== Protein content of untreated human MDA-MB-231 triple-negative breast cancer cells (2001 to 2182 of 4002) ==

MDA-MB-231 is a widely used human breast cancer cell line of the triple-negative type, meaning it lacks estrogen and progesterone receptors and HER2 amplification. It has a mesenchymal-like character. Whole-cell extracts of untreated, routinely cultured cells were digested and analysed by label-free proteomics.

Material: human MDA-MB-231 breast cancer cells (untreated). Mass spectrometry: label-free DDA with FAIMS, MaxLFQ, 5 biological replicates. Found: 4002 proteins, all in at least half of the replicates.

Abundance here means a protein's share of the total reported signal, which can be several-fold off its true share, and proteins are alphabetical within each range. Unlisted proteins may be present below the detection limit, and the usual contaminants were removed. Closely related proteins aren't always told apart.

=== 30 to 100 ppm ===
A0A1W2PRB8 (Cofactor required for Sp1 transcriptional activation subunit 6); ABCF3 (ATP-binding cassette sub-family F member 3); ACAA2 (3-ketoacyl-CoA thiolase, mitochondrial); ACSF2 (Medium-chain acyl-CoA ligase ACSF2, mitochondrial); ACSS2 (Acetyl-coenzyme A synthetase, cytoplasmic); ADPGK (ADP-dependent glucokinase); AFG3L2 (Mitochondrial inner membrane m-AAA protease component AFG3L2); AGL (Glycogen debranching enzyme).
AKAP8 (A-kinase anchor protein 8); ALG1 (Chitobiosyldiphosphodolichol beta-mannosyltransferase); AP3S1 (AP-3 complex subunit sigma-1); AQR (RNA helicase aquarius); ARMC1 (Armadillo repeat-containing protein 1); ATG5 (Autophagy protein 5); ATP6V1D (V-type proton ATPase subunit D); ATP6V1G1 (V-type proton ATPase subunit G 1).
BCAR3 (Breast cancer anti-estrogen resistance protein 3); BIN1 (Myc box-dependent-interacting protein 1); CASP3 (Caspase-3); CD63 (CD63 antigen); CDC27 (Cell division cycle protein 27 homolog); CDC42BPA (Serine/threonine-protein kinase MRCK alpha); CGAS (Cyclic GMP-AMP synthase); CLIC3 (Chloride intracellular channel protein 3).
CLINT1 (Clathrin interactor 1); CLTB (Clathrin light chain B); CPD (Carboxypeptidase D); CSTF2T (Cleavage stimulation factor subunit 2 tau variant); CUL4A (Cullin-4A); CWC15 (Spliceosome-associated protein CWC15 homolog); CYP51A1 (Lanosterol 14-alpha demethylase); DAG1 (Dystroglycan 1).
DAP3 (Small ribosomal subunit protein mS29); DCAF8 (DDB1- and CUL4-associated factor 8); DDX20 (Probable ATP-dependent RNA helicase DDX20); DDX23 (Probable ATP-dependent RNA helicase DDX23); DDX41 (Probable ATP-dependent RNA helicase DDX41); DDX54 (ATP-dependent RNA helicase DDX54); DHFR (Dihydrofolate reductase); DHPS (Deoxyhypusine synthase).
DNAAF5 (Dynein axonemal assembly factor 5); DNAJC3 (DnaJ homolog subfamily C member 3); DNAJC5 (DnaJ homolog subfamily C member 5); DNTTIP2 (Deoxynucleotidyltransferase terminal-interacting protein 2); DOCK7 (Dedicator of cytokinesis protein 7); DUSP3 (Dual specificity protein phosphatase 3); EDC4 (Enhancer of mRNA-decapping protein 4); EXOSC2 (Exosome complex component RRP4).
EXOSC4 (Exosome complex component RRP41); FAM3C (Protein FAM3C); FAM98B (Protein FAM98B); FMR1 (Fragile X messenger ribonucleoprotein 1); FNTA (Protein farnesyltransferase/geranylgeranyltransferase type-1 subunit alpha); FOSL1 (Fos-related antigen 1); FTH1 (Ferritin heavy chain); FTL (Ferritin light chain).
GAR1 (H/ACA ribonucleoprotein complex subunit 1); GLS (Glutaminase kidney isoform, mitochondrial); GOLGA2 (Golgin subfamily A member 2); GPX4 (Phospholipid hydroperoxide glutathione peroxidase GPX4); GTF2B (Transcription initiation factor IIB); GTF2F1 (General transcription factor IIF subunit 1); GTPBP1 (GTP-binding protein 1); H0YC42 (Tumor protein D52).
HDHD5 (Haloacid dehalogenase-like hydrolase domain-containing 5); HEXB (Beta-hexosaminidase subunit beta); HPF1 (Histone PARylation factor 1); IDE (Insulin-degrading enzyme); IK (Protein Red); ITGB5 (Integrin beta-5); KIF23 (Kinesin-like protein KIF23); KIF2C (Kinesin-like protein KIF2C).
LAMB1 (Laminin subunit beta-1); LDLR (Low-density lipoprotein receptor); LGALS8 (Galectin); LIG1 (DNA ligase 1); LIMS1 (LIM and senescent cell antigen-like-containing domain protein 1); LSM14B (Protein LSM14 homolog B); LUZP1 (Leucine zipper protein 1); LXN (Latexin).
MACROD1 (ADP-ribose glycohydrolase MACROD1); MAPKAPK2 (MAP kinase-activated protein kinase 2); MAVS (Mitochondrial antiviral-signaling protein); MFGE8 (Lactadherin); MMP14 (Matrix metalloproteinase-14); MRPL11 (Large ribosomal subunit protein uL11m); MRPL14 (Large ribosomal subunit protein uL14m); MRPL16 (Large ribosomal subunit protein uL16m).
MRPL37 (Large ribosomal subunit protein mL37); MRPL39 (Large ribosomal subunit protein mL39); MRPL44 (Large ribosomal subunit protein mL44); MRPS31 (Small ribosomal subunit protein mS31); MTX1 (Metaxin-1); MYH10 (Myosin-10); MYO18A (Unconventional myosin-XVIIIa); NAXE (NAD(P)H-hydrate epimerase).
NCSTN (Nicastrin); NDC80 (Kinetochore protein NDC80 homolog); NDUFA11 (NADH dehydrogenase [ubiquinone] 1 alpha subcomplex subunit 11); NDUFA12 (NADH dehydrogenase [ubiquinone] 1 alpha subcomplex subunit 12); NDUFA5 (NADH dehydrogenase [ubiquinone] 1 alpha subcomplex subunit 5); NECAP2 (Adaptin ear-binding coat-associated protein 2); NECTIN2 (Nectin-2); NFATC2 (Nuclear factor of activated T-cells, cytoplasmic 2).
NFS1 (Cysteine desulfurase); NIPSNAP3A (Protein NipSnap homolog 3A); NLE1 (Notchless protein homolog 1); NNMT (Nicotinamide N-methyltransferase); NOP16 (Nucleolar protein 16); NQO2 (Ribosyldihydronicotinamide dehydrogenase [quinone]); NSA2 (Ribosome biogenesis protein NSA2 homolog); NUBP1 (Cytosolic Fe-S cluster assembly factor NUBP1).
NUCB2 (Nucleobindin-2); NUP160 (Nuclear pore complex protein Nup160); NUP188 (Nucleoporin NUP188); NUP205 (Nuclear pore complex protein Nup205); OXA1L (Mitochondrial inner membrane protein OXA1L); PAF1 (RNA polymerase II-associated factor 1 homolog); PARD6B (Partitioning defective 6 homolog beta); PDLIM4 (PDZ and LIM domain protein 4).
PEA15 (Astrocytic phosphoprotein PEA-15); PHF3 (PHD finger protein 3); PHF6 (PHD finger protein 6); PIH1D1 (PIH1 domain-containing protein 1); PLAA (Phospholipase A-2-activating protein); PLCB3 (1-phosphatidylinositol 4,5-bisphosphate phosphodiesterase beta-3); PMVK (Phosphomevalonate kinase); PNPLA6 (Patatin-like phospholipase domain-containing protein 6).
POGLUT3 (Protein O-glucosyltransferase 3); POLR2A (DNA-directed RNA polymerase II subunit RPB1); POLR2H (DNA-directed RNA polymerases I, II, and III subunit RPABC3); PPIL4 (Peptidyl-prolyl cis-trans isomerase-like 4); PPP1R2/PPP1R2B (Protein phosphatase inhibitor 2); PPP1R7 (Protein phosphatase 1 regulatory subunit 7); PPT1 (Palmitoyl-protein thioesterase 1); PWP2 (Periodic tryptophan protein 2 homolog).
RAB11FIP1 (Rab11 family-interacting protein 1); RAB3GAP1 (Rab3 GTPase-activating protein catalytic subunit); RBPJ (Recombining binding protein suppressor of hairless); RIPK1 (Receptor-interacting serine/threonine-protein kinase 1); RNF114 (E3 ubiquitin-protein ligase RNF114); RNF213 (E3 ubiquitin-protein ligase RNF213); ROCK2 (Rho-associated protein kinase 2); RPE (Ribulose-phosphate 3-epimerase).
RPL7L1 (Ribosomal protein uL30-like); RPRD1A (Regulation of nuclear pre-mRNA domain-containing protein 1A); RPS27L (Ribosomal protein eS27-like); RRAS2 (Ras-related protein R-Ras2); RRS1 (Ribosome biogenesis regulatory protein homolog); SAAL1 (Protein SAAL1); SCYL1 (N-terminal kinase-like protein); SDHC (Succinate dehydrogenase cytochrome b560 subunit, mitochondrial).
SEL1L (Protein sel-1 homolog 1); SGPL1 (Sphingosine-1-phosphate lyase 1); SGTA (Small glutamine-rich tetratricopeptide repeat-containing protein alpha); SKP1 (S-phase kinase-associated protein 1); SLC29A1 (Equilibrative nucleoside transporter 1); SLC4A1AP (Kanadaptin); SMARCD2 (SWI/SNF-related matrix-associated actin-dependent regulator of chromatin subfamily D member 2); SMPD4 (Sphingomyelin phosphodiesterase 4).
SNTB2 (Beta-2-syntrophin); SNX27 (Sorting nexin-27); SRPRB (Signal recognition particle receptor subunit beta); SRSF4 (Serine/arginine-rich splicing factor 4); STAMBP (STAM-binding protein); TBL1XR1 (F-box-like/WD repeat-containing protein TBL1XR1); TIMM50 (Mitochondrial import inner membrane translocase subunit TIM50); TMEM165 (Putative divalent cation/proton antiporter TMEM165).
TP53RK (EKC/KEOPS complex subunit TP53RK); TPRKB (EKC/KEOPS complex subunit TPRKB); TRAPPC6B (Trafficking protein particle complex subunit 6B); TSC22D4 (TSC22 domain family protein 4); TSFM (Elongation factor Ts, mitochondrial); TXNIP (Thioredoxin-interacting protein); UBE2A (Ubiquitin-conjugating enzyme E2 A); UBE2E3 (Ubiquitin-conjugating enzyme E2 E3).
UBR5 (E3 ubiquitin-protein ligase UBR5); VAC14 (Protein VAC14 homolog); WDR44 (WD repeat-containing protein 44); WDR82 (WD repeat-containing protein 82); YAP1 (Transcriptional coactivator YAP1); ZW10 (Centromere/kinetochore protein zw10 homolog).